== Mus musculus Fam53a Protein FAM53A ==

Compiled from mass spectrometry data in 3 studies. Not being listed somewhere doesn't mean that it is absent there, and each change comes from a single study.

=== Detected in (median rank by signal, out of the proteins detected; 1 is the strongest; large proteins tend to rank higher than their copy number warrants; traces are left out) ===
- tendon | no. 650 of 2300 (1 study)

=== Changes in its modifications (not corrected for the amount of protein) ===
- S119 phosphorylation (E9PV82): antimycin A vs untreated, both insulin-stimulated — mouse 3T3-L1 adipocytes differentiated in culture — 1.9x higher (n=4)
- S119 phosphorylation (E9PV82): dexamethasone vs untreated, both unstimulated — mouse 3T3-L1 adipocytes differentiated in culture — 1.9x higher (n=4)
- S180 phosphorylation (E9PV82): insulin (100 nM, 10 min) vs no insulin, in control cells — mouse 3T3-L1 adipocytes differentiated in culture — 3.4x higher (n=6)
- S186 phosphorylation (E9PV82): insulin (100 nM, 10 min) vs no insulin, in control cells — mouse 3T3-L1 adipocytes differentiated in culture — 3x higher (n=6)
- S186 phosphorylation (E9PV82): insulin (100 nM, 10 min) vs no insulin, in MPQ-treated cells — mouse 3T3-L1 adipocytes differentiated in culture — 3.5x higher (n=4)
- S265 phosphorylation (E9PV82): JAK2 V617F vs wild-type JAK2, both untreated — mouse Ba/F3 pro-B cells expressing JAK2 — quantified only in WT untreated (n=4)
- S265 phosphorylation (E9PV82): EPO vs untreated, wild-type JAK2 — mouse Ba/F3 pro-B cells expressing JAK2 — quantified only in WT untreated (n=4)
- T185 phosphorylation (E9PV82): insulin (100 nM, 10 min) vs no insulin, in control cells — mouse 3T3-L1 adipocytes differentiated in culture — 4x higher (n=6)